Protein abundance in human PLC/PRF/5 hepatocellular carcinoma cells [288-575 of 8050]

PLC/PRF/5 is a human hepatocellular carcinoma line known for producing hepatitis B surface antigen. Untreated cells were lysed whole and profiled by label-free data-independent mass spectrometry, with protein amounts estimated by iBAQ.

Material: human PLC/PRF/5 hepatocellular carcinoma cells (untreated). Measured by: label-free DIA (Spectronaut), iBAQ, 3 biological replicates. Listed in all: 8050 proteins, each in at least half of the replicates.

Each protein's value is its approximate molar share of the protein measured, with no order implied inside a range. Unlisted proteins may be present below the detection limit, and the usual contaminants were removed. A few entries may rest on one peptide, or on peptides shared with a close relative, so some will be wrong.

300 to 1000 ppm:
ABRACL (Costars family protein ABRACL); ACAT2 (Acetyl-CoA acetyltransferase, cytosolic); ACLY (ATP-citrate synthase); ACP1 (Low molecular weight phosphotyrosine protein phosphatase); ACTBL2 (Beta-actin-like protein 2); ACTN1 (Alpha-actinin-1); ADH5 (Alcohol dehydrogenase class-3); AK2 (Adenylate kinase 2, mitochondrial); AKR1A1 (Aldo-keto reductase family 1 member A1); AKR1C2 (Aldo-keto reductase family 1 member C2); ALDH1A2 (Retinal dehydrogenase 2).
ANP32A (Acidic leucine-rich nuclear phosphoprotein 32 family member A); ANP32B (Acidic leucine-rich nuclear phosphoprotein 32 family member B); ANXA11 (Annexin A11); APRT (Adenine phosphoribosyltransferase); ARCN1 (Coatomer subunit delta); ARF4 (ADP-ribosylation factor 4); ARPC3 (Actin-related protein 2/3 complex subunit 3); ARPC4 (Actin-related protein 2/3 complex subunit 4); ASNS (Asparagine synthetase [glutamine-hydrolyzing]); ATP5ME (ATP synthase F(0) complex subunit e, mitochondrial); ATP5MG (ATP synthase F(0) complex subunit g, mitochondrial).
BLVRA (Biliverdin reductase A); CA2 (Carbonic anhydrase 2); CACYBP (Calcyclin-binding protein); CAP1 (Adenylyl cyclase-associated protein 1); CAPZA1 (F-actin-capping protein subunit alpha-1); CBR1 (Carbonyl reductase [NADPH] 1); CCT5 (T-complex protein 1 subunit epsilon); CCT7 (T-complex protein 1 subunit eta); CHCHD2 (Coiled-coil-helix-coiled-coil-helix domain-containing protein 2); CKAP4 (Cytoskeleton-associated protein 4); CMPK1 (UMP-CMP kinase).
COPZ1 (Coatomer subunit zeta-1); CORO1B (Coronin-1B); COX5B (Cytochrome c oxidase subunit 5B, mitochondrial); COX7A2 (Cytochrome c oxidase subunit 7A2, mitochondrial); CRYZ (Quinone oxidoreductase); CS (Citrate synthase, mitochondrial); DARS1 (Aspartate--tRNA ligase, cytoplasmic); DDT (D-dopachrome decarboxylase); DDX3X (ATP-dependent RNA helicase DDX3X); DHX9 (ATP-dependent RNA helicase A); DLD (Dihydrolipoyl dehydrogenase, mitochondrial).
DYNLL1 (Dynein light chain 1, cytoplasmic); EEF1A2 (Elongation factor 1-alpha 2); EFTUD2 (116 kDa U5 small nuclear ribonucleoprotein component); EIF1 (Eukaryotic translation initiation factor 1); EIF2S1 (Eukaryotic translation initiation factor 2 subunit 1); EIF4H (Eukaryotic translation initiation factor 4H); EIF6 (Eukaryotic translation initiation factor 6); EZR (Ezrin); FKBP3 (Peptidyl-prolyl cis-trans isomerase FKBP3); FUBP1 (Far upstream element-binding protein 1); G6PD (Glucose-6-phosphate 1-dehydrogenase).
GARS1 (Glycine--tRNA ligase); GART (Trifunctional purine biosynthetic protein adenosine-3); GFPT1 (Glutamine--fructose-6-phosphate aminotransferase [isomerizing] 1); GLRX3 (Glutaredoxin-3); GOT2 (Aspartate aminotransferase, mitochondrial); H1-2 (Histone H1.2); H2AC20 (Histone H2A type 2-C); HADHA (Trifunctional enzyme subunit alpha, mitochondrial); HADHB (Trifunctional enzyme subunit beta, mitochondrial); HDGF (Hepatoma-derived growth factor); HMGA1 (High mobility group protein HMG-I/HMG-Y).
HMGB2 (High mobility group protein B2); HNRNPDL (Heterogeneous nuclear ribonucleoprotein D-like); HNRNPF (Heterogeneous nuclear ribonucleoprotein F); HNRNPL (Heterogeneous nuclear ribonucleoprotein L); HNRNPM (Heterogeneous nuclear ribonucleoprotein M); HPRT1 (Hypoxanthine-guanine phosphoribosyltransferase); ILF3 (Interleukin enhancer-binding factor 3); IMPDH2 (Inosine-5'-monophosphate dehydrogenase 2); KPNB1 (Importin subunit beta-1); LRPPRC (Leucine-rich PPR motif-containing protein, mitochondrial); LTA4H (Leukotriene A-4 hydrolase).
MACROH2A1 (Core histone macro-H2A.1); MAPRE1 (Microtubule-associated protein RP/EB family member 1); MAT2A (S-adenosylmethionine synthase isoform type-2); MSN (Moesin); MT-CO2 (Cytochrome c oxidase subunit 2); MYDGF (Myeloid-derived growth factor); MYH9 (Myosin-9); NARS1 (Asparagine--tRNA ligase, cytoplasmic); NCEH1 (Neutral cholesterol ester hydrolase 1); NHERF1 (Na(+)/H(+) exchange regulatory cofactor NHE-RF1); NME1 (Nucleoside diphosphate kinase A).
NQO1 (NAD(P)H dehydrogenase [quinone] 1); OLA1 (Obg-like ATPase 1); PAICS (Bifunctional phosphoribosylaminoimidazole carboxylase/phosphoribosylaminoimidazole succinocarboxamide synthetase); PCNA (Proliferating cell nuclear antigen); PGLS (6-phosphogluconolactonase); PGM1 (Phosphoglucomutase-1); PIR (Pirin); PON2 (Serum paraoxonase/arylesterase 2); PRDX2 (Peroxiredoxin-2); PRKAR1A (cAMP-dependent protein kinase type I-alpha regulatory subunit); PRKCSH (Glucosidase 2 subunit beta).
PSAT1 (Phosphoserine aminotransferase); PSMA2 (Proteasome subunit alpha type-2); PSMA4 (Proteasome subunit alpha type-4); PSMA5 (Proteasome subunit alpha type-5); PSMA6 (Proteasome subunit alpha type-6); PSMB1 (Proteasome subunit beta type-1); PSMB2 (Proteasome subunit beta type-2); PSMC1 (26S proteasome regulatory subunit 4); PSMC2 (26S proteasome regulatory subunit 7); PSMC5 (26S proteasome regulatory subunit 8); PSMC6 (26S proteasome regulatory subunit 10B).
PSMD11 (26S proteasome non-ATPase regulatory subunit 11); PSMD2 (26S proteasome non-ATPase regulatory subunit 2); PSPH (Phosphoserine phosphatase); PTBP1 (Polypyrimidine tract-binding protein 1); RAB10 (Ras-related protein Rab-10); RANBP1 (Ran-specific GTPase-activating protein); RBBP4 (Histone-binding protein RBBP4); RPL36AL (Ribosomal protein eL42-like); RPN2 (Dolichyl-diphosphooligosaccharide--protein glycosyltransferase subunit 2); RPS27 (Small ribosomal subunit protein eS27); RTCB (RNA-splicing ligase RtcB homolog).
S100P (Protein S100-P); SAR1A (Small COPII coat GTPase SAR1A); SEC22B (Vesicle-trafficking protein SEC22b); SERBP1 (SERPINE1 mRNA-binding protein 1); SHMT2 (Serine hydroxymethyltransferase, mitochondrial); SNRPD1 (Small nuclear ribonucleoprotein Sm D1); SQOR (Sulfide:quinone oxidoreductase, mitochondrial); SQSTM1 (Sequestosome-1); SRM (Spermidine synthase); SRP9 (Signal recognition particle 9 kDa protein); SRSF6 (Serine/arginine-rich splicing factor 6).
SSB (Lupus La protein); SSR1 (Translocon-associated protein subunit alpha); STMN1 (Stathmin); STOML2 (Stomatin-like protein 2, mitochondrial); TALDO1 (Transaldolase); TBCA (Tubulin-specific chaperone A); TFRC (Transferrin receptor protein 1); TLN1 (Talin-1); TMPO (Lamina-associated polypeptide 2, isoforms beta/gamma); TPM4 (Tropomyosin alpha-4 chain); TUBB6 (Tubulin beta-6 chain).
TUFM (Elongation factor Tu, mitochondrial); TXNDC17 (Thioredoxin domain-containing protein 17); TXNDC5 (Thioredoxin domain-containing protein 5); TXNL1 (Thioredoxin-like protein 1); U2AF2 (Splicing factor U2AF 65 kDa subunit); UBE2I (SUMO-conjugating enzyme UBC9); UBE2L3 (Ubiquitin-conjugating enzyme E2 L3); VAPA (Vesicle-associated membrane protein-associated protein A); VCL (Vinculin); VDAC2 (Non-selective voltage-gated ion channel VDAC2); XPNPEP3 (Xaa-Pro aminopeptidase 3).
XRCC5 (X-ray repair cross-complementing protein 5); YWHAE (14-3-3 protein epsilon); YWHAG (14-3-3 protein gamma).

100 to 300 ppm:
ACADM (Medium-chain specific acyl-CoA dehydrogenase, mitochondrial); ACO1 (Cytoplasmic aconitate hydratase); ACOT13 (Acyl-coenzyme A thioesterase 13); ACTN4 (Alpha-actinin-4); ACTR2 (Actin-related protein 2); ACTR3 (Actin-related protein 3); ALDH7A1 (Alpha-aminoadipic semialdehyde dehydrogenase); ALYREF (THO complex subunit 4); APEX1 (DNA repair nuclease/redox regulator APEX1); ATP2A2 (Sarcoplasmic/endoplasmic reticulum calcium ATPase 2); ATP5MF (ATP synthase F(0) complex subunit f, mitochondrial); BCAP31 (B-cell receptor-associated protein 31); BOLA2 (BolA-like protein 2); C1QBP (Complement component 1 Q subcomponent-binding protein, mitochondrial); CAPN1 (Calpain-1 catalytic subunit).
CAPNS1 (Calpain small subunit 1); CAPZA2 (F-actin-capping protein subunit alpha-2); CBX3 (Chromobox protein homolog 3); CDC37 (Hsp90 co-chaperone Cdc37); CDC42 (Cell division control protein 42 homolog); CNDP2 (Cytosolic non-specific dipeptidase); CNN3 (Calponin-3); COPA (Coatomer subunit alpha); COPB1 (Coatomer subunit beta); CPNE1 (Copine-1); CTTN (Src substrate cortactin); DAD1 (Dolichyl-diphosphooligosaccharide--protein glycosyltransferase subunit DAD1); DAZAP1 (DAZ-associated protein 1); DDX17 (Probable ATP-dependent RNA helicase DDX17); DSTN (Destrin).
ECH1 (Delta(3,5)-Delta(2,4)-dienoyl-CoA isomerase, mitochondrial); ECHS1 (Enoyl-CoA hydratase, mitochondrial); EIF1AX (Eukaryotic translation initiation factor 1A, X-chromosomal); EIF2S2 (Eukaryotic translation initiation factor 2 subunit 2); EIF3A (Eukaryotic translation initiation factor 3 subunit A); EIF3B (Eukaryotic translation initiation factor 3 subunit B); EIF3F (Eukaryotic translation initiation factor 3 subunit F); EIF3G (Eukaryotic translation initiation factor 3 subunit G); EIF4A3 (Eukaryotic initiation factor 4A-III); EIF4B (Eukaryotic translation initiation factor 4B); EIF5 (Eukaryotic translation initiation factor 5); ERO1A (ERO1-like protein alpha); ETFA (Electron transfer flavoprotein subunit alpha, mitochondrial); ETHE1 (Persulfide dioxygenase ETHE1, mitochondrial); FAM110D (Protein FAM110D).
FEN1 (Flap endonuclease 1); FKBP4 (Peptidyl-prolyl cis-trans isomerase FKBP4); FLNA (Filamin-A); G3BP1 (Ras GTPase-activating protein-binding protein 1); GCLM (Glutamate--cysteine ligase regulatory subunit); GSR (Glutathione reductase, mitochondrial); HNRNPAB (Heterogeneous nuclear ribonucleoprotein A/B); HNRNPH3 (Heterogeneous nuclear ribonucleoprotein H3); ILF2 (Interleukin enhancer-binding factor 2); IPO5 (Importin-5); JPT2 (Jupiter microtubule associated homolog 2); KHDRBS1 (KH domain-containing, RNA-binding, signal transduction-associated protein 1); KPNA2 (Importin subunit alpha-1); KRT7 (Keratin, type II cytoskeletal 7); LAP3 (Cytosol aminopeptidase).
LMAN2 (Vesicular integral-membrane protein VIP36); MARCKS (Myristoylated alanine-rich C-kinase substrate); MGST2 (Microsomal glutathione S-transferase 2); MTHFD1 (C-1-tetrahydrofolate synthase, cytoplasmic); NAP1L4 (Nucleosome assembly protein 1-like 4); NDUFA4 (Cytochrome c oxidase subunit NDUFA4); NEDD8 (Ubiquitin-like protein NEDD8); NPEPPS (Puromycin-sensitive aminopeptidase); NQO2 (Ribosyldihydronicotinamide dehydrogenase [quinone]); NUDC (Nuclear migration protein nudC); NUDT5 (ADP-sugar pyrophosphatase); NUP205 (Nuclear pore complex protein Nup205); OTUB1 (Ubiquitin thioesterase OTUB1); PAFAH1B2 (Platelet-activating factor acetylhydrolase IB subunit alpha2); PCMT1 (Protein-L-isoaspartate(D-aspartate) O-methyltransferase).
PDAP1 (28 kDa heat- and acid-stable phosphoprotein); PDCD5 (Programmed cell death protein 5); PDCD6 (Programmed cell death protein 6); PDCD6IP (Programmed cell death 6-interacting protein); PDHB (Pyruvate dehydrogenase E1 component subunit beta, mitochondrial); PDLIM1 (PDZ and LIM domain protein 1); PDXK (Pyridoxal kinase); PGM3 (Phosphoacetylglucosamine mutase); PLS3 (Plastin-3); POR (NADPH--cytochrome P450 reductase); PPP2R1A (Serine/threonine-protein phosphatase 2A 65 kDa regulatory subunit A alpha isoform); PRMT1 (Protein arginine N-methyltransferase 1); PSMA3 (Proteasome subunit alpha type-3); PSMB3 (Proteasome subunit beta type-3); PSMB4 (Proteasome subunit beta type-4).
PSMB5 (Proteasome subunit beta type-5); PSMB6 (Proteasome subunit beta type-6); PSMB7 (Proteasome subunit beta type-7); PSMC3 (26S proteasome regulatory subunit 6A); PSMC4 (26S proteasome regulatory subunit 6B); QARS1 (Glutamine--tRNA ligase); RAB2A (Ras-related protein Rab-2A); RAB5A (Ras-related protein Rab-5A); RAB6A (Ras-related protein Rab-6A); RAP1B (Ras-related protein Rap-1b); RARS1 (Arginine--tRNA ligase, cytoplasmic); RBMX (RNA-binding motif protein, X chromosome); RUVBL1 (RuvB-like 1); RUVBL2 (RuvB-like 2); S100A13 (Protein S100-A13).
SARNP (SAP domain-containing ribonucleoprotein); SCCPDH (Saccharopine dehydrogenase-like oxidoreductase); SEC61G (Protein transport protein Sec61 subunit gamma); SEPTIN2 (Septin-2); SLC25A6 (ADP/ATP translocase 3); SNRNP70 (U1 small nuclear ribonucleoprotein 70 kDa); SNRPA1 (U2 small nuclear ribonucleoprotein A'); SNX3 (Sorting nexin-3); SPTBN1 (Spectrin beta chain, non-erythrocytic 1); SRSF9 (Serine/arginine-rich splicing factor 9); SSR3 (Translocon-associated protein subunit gamma); STRAP (Serine-threonine kinase receptor-associated protein); TMED10 (Transmembrane emp24 domain-containing protein 10); TMSB4X (Thymosin beta-4); TOMM22 (Mitochondrial import receptor subunit TOM22 homolog).
TPD52L2 (Tumor protein D54); TRA2B (Transformer-2 protein homolog beta); TRIM28 (Transcription intermediary factor 1-beta); U2AF1 (Splicing factor U2AF 35 kDa subunit); UBE2M (NEDD8-conjugating enzyme Ubc12); UFC1 (Ubiquitin-fold modifier-conjugating enzyme 1); USP14 (Ubiquitin carboxyl-terminal hydrolase 14); VDAC3 (Non-selective voltage-gated ion channel VDAC3); VIM (Vimentin); YWHAH (14-3-3 protein eta); YWHAQ (14-3-3 protein theta).